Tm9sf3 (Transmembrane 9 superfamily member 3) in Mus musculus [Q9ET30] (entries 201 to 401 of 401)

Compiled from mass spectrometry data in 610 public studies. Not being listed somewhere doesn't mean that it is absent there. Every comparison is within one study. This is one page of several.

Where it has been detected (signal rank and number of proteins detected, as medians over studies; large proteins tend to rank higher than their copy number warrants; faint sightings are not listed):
* 2-cell embryo [rank 1200 of 2200 (1 study)]
* retina [rank 1700 of 4500 (9 studies, middle half 1200 to 2400)]
* mixed forebrain culture [rank 1500 of 3300 (1 study)]
* sciatic nerve [rank 2100 of 6700 (4 studies, 1100 to 3400)]
* CD8+ T cells [rank 2100 of 6700 (12 studies, middle half 1700 to 2600)]
* tendon [rank 1600 of 3600 (1 study)]
* embryo [rank 1900 of 5400 (2 studies, 1600 to 2200)]
* Pfa1 cells [rank 1700 of 4100 (1 study)]
* KP-1 cells [rank 1600 of 3600 (1 study)]
* blood progenitor cells [rank 2400 of 8300 (1 study)]
* T-cell blasts [rank 1700 of 4100 (1 study)]
* right atrium [rank 2000 of 5500 (2 studies, 1400 to 2600)]
* aorta [rank 1700 of 4000 (4 studies, 1200 to 2100)]
* granulosa cells [rank 1500 of 3200 (1 study)]
* primary hepatocytes [rank 1900 of 4900 (2 studies, 1400 to 2400)]
* glomerulus [rank 1700 of 4200 (3 studies, 1300 to 2200)]
* spleen B cells [rank 2100 of 5900 (2 studies, 1800 to 2400)]
* blastocyst [rank 1900 of 5100 (2 studies)]
* left atrium [rank 2000 of 5300 (2 studies, 1500 to 2400)]
* monocytic MDSCs [rank 1200 of 1900 (1 study)]
* skeletal muscle [rank 2200 of 6500 (3 studies, 1600 to 2400)]
* Th17 cells [rank 1800 of 4600 (2 studies, 1700 to 2000)]
* neural retina [rank 2100 of 6200 (2 studies, 2000 to 2300)]
* diaphragm [rank 2100 of 6100 (1 study)]
* synovial fluid cells [rank 1500 of 3100 (1 study)]
* brown adipose tissue [rank 2000 of 5000 (8 studies, middle half 1700 to 2600)]
* activated CD4+ T cells [rank 1900 of 4600 (2 studies, 1600 to 2300)]
* bone marrow pro/pre-B cells [rank 1800 of 4200 (1 study)]
* full-grown oocytes [rank 1800 of 3800 (2 studies, 1300 to 2200)]
* CT26 cells [rank 1300 of 2100 (1 study)]
* kidney tubules [rank 2200 of 6100 (2 studies, 2000 to 2500)]
* immortalized macrophages [rank 2000 of 4900 (1 study)]
* spermatogonia [rank 2200 of 5900 (2 studies, 2000 to 2500)]
* neocortex [rank 2100 of 5100 (1 study)]
* LM3 cells [rank 2200 of 5800 (1 study)]
* lens [rank 1700 of 3200 (1 study)]
* subcutaneous white adipose tissue [rank 2300 of 6100 (3 studies, 1400 to 3700)]
* paw skin [rank 2500 of 6900 (2 studies, 2300 to 2600)]
* bone marrow [rank 2000 of 4400 (4 studies, 1300 to 3900)]
* Pfa1 embryonic fibroblasts [rank 1600 of 2800 (1 study)]
* spermatocytes [rank 2600 of 7000 (1 study)]
* muscle [rank 1800 of 3500 (2 studies, 1700 to 2000)]
* oocytes and preimplantation embryos [rank 1600 of 2600 (1 study)]
* saliva [rank 1700 of 2700 (1 study)]
* calvaria [rank 2100 of 4600 (1 study)]
* spleen T cells [rank 1900 of 3300 (1 study)]
* thalamus [rank 3000 of 8800 (1 study)]
* hippocampus [rank 2400 of 5500 (21 studies, middle half 1800 to 2900)]
* brainstem [rank 2300 of 5000 (2 studies, 2000 to 2700)]
* soleus muscle [rank 2400 of 5100 (2 studies, 2300 to 2500)]
* brain [rank 2600 of 6000 (27 studies, middle half 2200 to 3300)]
* forearm bone [rank 2700 of 6400 (1 study)]
* pluripotent stem cells [rank 2800 of 7000 (1 study)]
* naive CD4+ T cells [rank 2100 of 3800 (2 studies, 1800 to 2400)]
* 1-cell embryo [rank 1700 of 2500 (1 study)]
* cerebral cortex [rank 2800 of 6300 (9 studies, middle half 2200 to 2900)]
* left ventricle [rank 2400 of 4800 (3 studies, 1800 to 2800)]
* heart [rank 2400 of 4900 (12 studies, middle half 2100 to 2800)]
* pre-B cells [rank 1900 of 3100 (1 study)]
* circle of Willis [rank 2200 of 4000 (1 study)]
* mast cells [rank 2900 of 6600 (1 study)]
* embryonic cerebral cortex [rank 2800 of 6200 (2 studies, 2400 to 3200)]
* muscle satellite cells [rank 1900 of 2700 (1 study)]
* pelvis [rank 2800 of 6100 (1 study)]
* cultured hippocampal neurons [rank 2400 of 4400 (1 study)]
* prefrontal cortex [rank 2800 of 5600 (4 studies, 2000 to 3200)]
* embryonic stem cells [rank 2700 of 5300 (17 studies, middle half 2300 to 3200)]
* right ventricle [rank 2700 of 4900 (3 studies, 1700 to 3300)]
* nucleus pulposus [rank 2600 of 4300 (1 study)]
* femur [rank 3100 of 6200 (1 study)]
* gastrocnemius muscle [rank 2600 of 4100 (3 studies, 1700 to 2800)]
* quadriceps muscle [rank 2600 of 4200 (2 studies, 1800 to 3400)]
* CGR8 cells [rank 3100 of 6000 (1 study)]
* heart left ventricle [rank 2900 of 5100 (1 study)]
* preCFU-E bone marrow progenitors [rank 2700 of 4400 (1 study)]
* preMegE bone marrow progenitors [rank 2700 of 4200 (1 study)]
* back skin [rank 2500 of 3600 (1 study)]
* corpus callosum [rank 3100 of 5100 (2 studies, 3000 to 3100)]
* cardiomyocytes [rank 3300 of 5800 (2 studies, 3000 to 3500)]
* striatum [rank 3500 of 6500 (5 studies, 1700 to 4400)]
* midbrain [rank 3100 of 5100 (1 study)]
* MH22a cells [rank 3500 of 6300 (1 study)]
* gonadal adipose tissue [rank 3600 of 6400 (1 study)]
* mini-oocytes [rank 3600 of 6000 (1 study)]
* dentate gyrus [rank 3200 of 4700 (1 study)]

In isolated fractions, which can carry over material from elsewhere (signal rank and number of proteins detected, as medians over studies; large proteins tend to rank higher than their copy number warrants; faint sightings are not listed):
* COPI vesicles [rank 24 of 560 (1 study)]
* small intestinal epithelial cells, membranes [rank 260 of 6400 (1 study)]
* adipocytes, extracellular vesicles [rank 150 of 1800 (1 study)]
* lung, extracellular vesicles [rank 220 of 2600 (1 study)]
* intestine, integral membranes [rank 190 of 1900 (1 study)]
* spleen, integral membranes [rank 230 of 2200 (1 study)]
* splenic dendritic cells, plasma membrane [rank 210 of 1400 (1 study)]
* placenta, extracellular vesicles [rank 210 of 1200 (1 study)]
* bone marrow, membranes [rank 560 of 8500 (1 study)]
* mesothelial cells, membranes [rank 610 of 6000 (1 study)]
* kidney, integral membranes [rank 340 of 1700 (1 study)]
* liver, membranes [rank 330 of 1600 (1 study)]
* C2C12 cells, cytoplasm [rank 730 of 6900 (1 study)]
* GT1-7 cells, mitochondria [rank 540 of 3400 (1 study)]
* retina, membranes [rank 600 of 4200 (1 study)]
* B16-F10 cells, protein aggregates [rank 370 of 1400 (1 study)]
* embryonic fibroblasts, membranes [rank 620 of 3700 (1 study)]
* urinary bladder, integral membranes [rank 450 of 1800 (1 study)]
* embryonic fibroblasts, chromatin gradient fraction 2 [rank 480 of 1900 (1 study)]
* brain microvessels, microvascular fragments [rank 1100 of 9100 (1 study)]
* hepatic stellate cells, membranes [rank 740 of 3900 (1 study)]
* lung, integral membranes [rank 570 of 2200 (1 study)]
* cortical neuron soma, soma [rank 960 of 5800 (1 study)]
* primary myoblasts, cytoplasm [rank 790 of 3800 (1 study)]
* neocortex, polysomes [rank 570 of 2000 (1 study)]
* GT1-7 cells, light organelle pellet [rank 780 of 3500 (1 study)]
* brown adipocytes, mitochondria [rank 790 of 3200 (1 study)]
* frontal cortex, synaptosomes [rank 780 of 3100 (1 study)]
* RAW264.7 cells, phagosomes [rank 760 of 2800 (1 study)]
* gonadal white adipocytes, culture medium [rank 1300 of 6900 (1 study)]
* C2C12 cells, nucleus [rank 1200 of 5800 (1 study)]
* lung, nuclear extract [rank 1400 of 7400 (1 study)]
* brain, membranes [rank 1100 of 3900 (1 study)]
* hippocampus, synaptosomes [rank 1500 of 6600 (2 studies, 1300 to 1800)]
* cerebral cortex, synaptosomes [rank 1800 of 8100 (1 study)]
* liver, cytoplasm [rank 1700 of 6600 (1 study)]

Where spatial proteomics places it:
* endoplasmic reticulum and golgi apparatus [E14TG2a cells]

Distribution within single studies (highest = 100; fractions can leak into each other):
* left atrium 100, right atrium 87, right ventricle 36, left ventricle 24
* kidney 100, liver 90, brain 48
* intestinal crypt (Paneth cell-enriched) 100, intestinal smooth muscle 58, intestinal villus 35
* kidney 100, lung 79, spleen 61, thymus 36
* cultured microglia 100, microglia 74, BV-2 cells 33
* kidney 100, liver 80, brain 57
* large intestine 100, small intestine 97, stomach 86, lung 58, down to brain 28
* dorsal root ganglion 100, paw skin 32, sciatic nerve 21, dorsal spinal cord 20
* fractions of neural stem cells: whole 100, nucleus 87, cytosol 29
* fractions of 4T1 cells: motile vesicles 100, 2800 g pellet 64, blebbisomes 24, large extracellular vesicles 16, down to small extracellular vesicles 11

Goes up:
* C2C12 mouse myotubes; sorafenib vs DMSO: 5.1x (n=3)
* primary CD4+ T cells from mice transduced with an empty vector; CD3/CD28 activation for 24 h vs non-stimulated, empty vector: 1.5x (n=4)
* primary CD4+ T cells from mice transduced with an empty vector; CD3/CD28 activation for 48 h vs non-stimulated, empty vector: 1.6x (n=4)
* cerebellar synaptosomes of postnatal day 14 mice; Cstb knockout vs wild type: 2.3x (n=5)
* corpus callosum of mice; lysolecithin lesion at 7 dpi vs no injection: 1.6x (n=4)
* mouse embryonic fibroblasts and early iPSC colonies during reprogramming with Yamanaka factors; CYLD-deficient vs wild-type, day 3 of reprogramming: 1.7x (n=3)
* mouse embryonic fibroblasts and early iPSC colonies during reprogramming with Yamanaka factors; CYLD-deficient vs wild-type, day 4 of reprogramming: 1.5x (n=3)
* mouse embryonic stem cell-derived gastruloids; 96 h vs 0 h: 1.6x (n=3)
* mouse embryonic stem cell-derived gastruloids; 120 h vs 0 h: 1.7x (n=3)
* hearts of 26-day-old Bud23 fl/fl mice; Bud23 knockout (Mck-Cre) vs Cre-negative littermate control: quantified only in Bud23 knockout (n=3)
* neutrophils differentiated from mouse Hoxb8 cells for 4 days vs mouse Hoxb8 cell-derived progenitors, before differentiation; day 4 neutrophils vs day 0 progenitors, control cells: 1.8x (n=3)
* mitochondria isolated from liver of adult C3H/HeJ mice; DEN-induced tumor vs saline-treated liver: 2.4x (n=8)
* mitochondria isolated from liver of adult C3H/HeJ mice; DEN-induced tumor vs nontumor tissue of DEN-treated mice: 1.6x (n=9)
* livers of adult female mice after 24 h fasting; hepatocyte Tsc1 knockout with RagA GTP vs wild type: 1.4x (n=4)
* cytoplasmic fraction of livers from 3-month-old C57BL/6 mice; hepatocyte-specific Atg7 knockout vs control: 2.5x
* cytoplasmic fraction of livers from 3-month-old C57BL/6 mice; hepatocyte Atg7 knockout with p62 S351A vs control: 2.4x
* cytoplasmic fraction of livers from 3-month-old C57BL/6 mice; hepatocyte Atg7 knockout with p62 T352A vs control: 1.7x
* cultured primary mouse mast cells; IgE, IL-4 and IL-33 vs untreated: 1.6x (n=4)
* matrix vesicles isolated from extracellular matrix of MC3T3-E1 mouse osteoblast cultures; day 21 vs day 7 of osteogenic differentiation: 2.1x (n=3)
* CD11b-positive microglia isolated from cerebrum of mice; APP NL-G-F knock-in vs wild type, 12 months old: 1.5x (n=3)
* mouse NIH-3T3 fibroblasts; valinomycin vs vehicle: 3.3x (n=3)
* mouse NIH/3T3 fibroblasts; cycloheximide vs control: 1.7x (n=4)
* islets of Langerhans from young adult mice; beta-cell Atg7 knockout vs littermate control: 2.4x (n=3)
* primary hepatocytes isolated from liver of adult male C57BL/6NTac mice and 2D-cultured vs liver of adult male C57BL/6NTac mice; 24 h 2D culture of primary hepatocytes vs whole liver: 4.2x (n=8)
* right ventricle of mice; Pkp2 conditional knockout vs control: 1.4x (n=5)
* sorted male germ cells from mouse testis; zygotene vs leptotene spermatocytes: 1.7x (n=3)
* murine T cells; hypoxia vs normoxia, wild type: 1.7x (n=4)

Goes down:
* adipocyte-derived extracellular vesicles from epididymal white adipose tissue of male C57BL/6J mice, isolated by ultracentrifugation; obese vs lean mice, ultracentrifugation-isolated AdEVs: 2x (n=4)
* primary B cells from mouse lymph nodes; MYCi361 vs untreated, both activated: 3.1x (n=3)
* splenic CD23+ B cells from mice, purified and stimulated in vitro; TLR9 ligand added vs none, in wild-type B cells stimulated with anti-IgM and anti-CD40: 1.3x (n=4)
* blastocysts from C57BL/6J female x PWK/PhJ male mice, cultured in vitro from 8-cell embryos vs full-grown oocytes of C57BL/6J female mice; blastocyst vs full-grown oocyte: 1.8x (n=2)
* brain of C57BL/6J mice; 4 weeks vs 1 week of age: 2.3x (n=9)
* mouse embryonic fibroblasts and early iPSC colonies during reprogramming with Yamanaka factors; day 3 vs day 0 of reprogramming, wild-type: 1.6x (n=3)
* mouse embryonic stem cells (E14TG2a) differentiated towards epiblast-like cells; 24 h of epiblast-like cell induction vs untreated: 1.7x (n=4)
* mouse embryonic stem cells (E14TG2a) differentiated towards epiblast-like cells; 48 h of epiblast-like cell induction vs untreated: 2.1x (n=4)
* epididymal visceral white adipose tissue of mice; 4 weeks high-fat diet then 4 weeks chow vs 8 weeks regular chow: 1.8x (n=5)
* immortalized bone-marrow-derived macrophages from mice; Pam3CSK4 priming then transfected Kdo2-lipid A vs untreated: 1.6x (n=3)
* quiescent primary lung fibroblasts from mice, grown to confluence in culture; 450 mOsm/l medium vs 350 mOsm/l control, both at 37 °C: 1.4x (n=2)
* oocyte-like cells (mini-oocytes) induced in culture from mouse embryonic stem cells vs fully grown oocytes collected from ovaries of mice; 4F mini-oocytes (day 21) vs in vivo fully grown oocytes: 2.4x (n=3)
* conditioned medium of cultured pancreatic cancer cells derived from KPCP mouse tumors; BB94 vs DMSO: 1.5x (n=3)
* sciatic nerve of C57BL/6J mice; 14-week-old vs 4-week-old females: 1.5x (n=3)

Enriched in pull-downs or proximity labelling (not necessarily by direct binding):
* streptavidin pull-downs of biotinylated proteins from isolated cortical blood vessels of adult mice with astrocyte-specific AAV expression; astrocyte TurboID endfoot pull-down vs tdTomato control pull-down, both PBS-injected: quantified only in TurboID PBS (n=3)
* streptavidin pull-downs of biotinylated proteins from isolated cortical blood vessels of adult mice with astrocyte-specific AAV expression; astrocyte TurboID endfoot pull-down vs tdTomato control pull-down, both LPS-injected: quantified only in TurboID LPS (n=3)
* streptavidin pull-downs of V5-FZD4-BioID from mouse bEnd.3 brain endothelial cells vs streptavidin pull-downs of GFP-BioID from mouse bEnd.3 brain endothelial cells; FZD4-BioID pull-down vs GFP-BioID pull-down: 2.6x (n=2)
* streptavidin pull-downs of mitochondrial proximity-labeled proteins from dissociated kidney cells of healthy C57BL/6 mice; photocatalyst CAT-S labeling vs no-catalyst control: 2.2x (n=3)
* lysosome immunoprecipitates from liver of adult mice; LysoTag (L+) lysosome IP vs control (L-) IP: 75x (n=3)

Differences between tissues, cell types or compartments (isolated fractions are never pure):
* extracellular vesicles from mouse 4T1 breast cancer cells; MoVes vs small EVs: 9.7x higher (n=3)
* extracellular vesicles from mouse 4T1 breast cancer cells; MoVes vs large EVs: 5.3x higher (n=3)
* Mus musculus; brain capillary fraction vs whole brain lysate: 2.6x higher (n=4)
* Mus musculus; isolated brain endothelial cells vs full brain tissue: 4.6x higher (n=4)
* Mus musculus; distal vs proximal colon epithelium: 1.8x lower (n=4)
* Mus musculus; dorsal spinal cord vs dorsal root ganglia: 4.6x lower (n=6)
* FACS-sorted cells from mouse embryonic stem cell-derived gastruloids; BFP-positive vs reporter-negative cells: 1.9x lower (n=3)
* laser-capture microdissected regions of mouse small intestine; crypt region (Paneth cell-enriched) vs villi: 2.9x higher (n=3)
* laser-capture microdissected regions of mouse small intestine; crypt region (Paneth cell-enriched) vs smooth muscle: 1.8x higher (n=3)
* Mus musculus; kidney vs brain: 2.1x higher (n=2)
* Mus musculus; kidney vs brain: 1.7x higher (n=2)
* heart tissue of mice; left atrium vs left ventricle: 4.1x higher (n=3)
* Mus musculus; liver vs brain: 1.9x higher (n=2)
* Mus musculus; liver vs brain: 1.4x higher (n=2)
* Mus musculus membranes; lung vs liver: 2.3x higher (n=3)
* Mus musculus nuclear extract; lung vs liver, ZT7: 2.2x higher (n=3)
* mouse neural stem cells; nucleus vs cytosol: 2.5x higher (n=4)
* heart tissue of mice; right atrium vs right ventricle: 2.4x higher (n=3)
* Mus musculus; epithelial cell-enriched fraction vs whole jejunum tissue: 1.5x higher (n=9)
* Mus musculus T-cell blasts; TIS vs parental cell lysate: 1.8x lower (n=3)
* Mus musculus T-cell blasts; exosomes vs parental cell lysate: 2.5x higher (n=3)
* soleus muscle of mice, dissected into parts; tendon vs central muscle: quantified only in tendon (n=4)
* Mus musculus; thymus vs spleen: 1.9x lower (n=3)